# Akkermansia muciniphila Glycoside hydrolase family 57 (Amuc_1868)

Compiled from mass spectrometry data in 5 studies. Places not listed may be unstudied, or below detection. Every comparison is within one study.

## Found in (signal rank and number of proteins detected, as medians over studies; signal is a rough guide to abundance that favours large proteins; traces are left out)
- cultured cells: rank 330 of 710 (3 studies, 290 to 340)
- feces (Mus musculus with Bacteroides caecimuris with Akkermansia muciniphila): rank 1900 of 3900 (1 study)

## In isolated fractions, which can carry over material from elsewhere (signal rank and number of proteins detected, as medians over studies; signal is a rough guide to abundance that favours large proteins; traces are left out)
- cultured cells, extracellular vesicles: rank 180 of 1200 (1 study)

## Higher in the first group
- added Akkermansia muciniphila vs Bacteroides caecimuris alone, in Hsp60-deleted mice [feces of gnotobiotic mice colonized with Bacteroides caecimuris]: quantified only in Hsp60 deletion, +Akkermansia (n=6)

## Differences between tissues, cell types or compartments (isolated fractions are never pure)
- extracellular vesicles vs EV-free supernatant [secreted fractions of Akkermansia muciniphila culture medium]: 2.3-fold higher (n=3)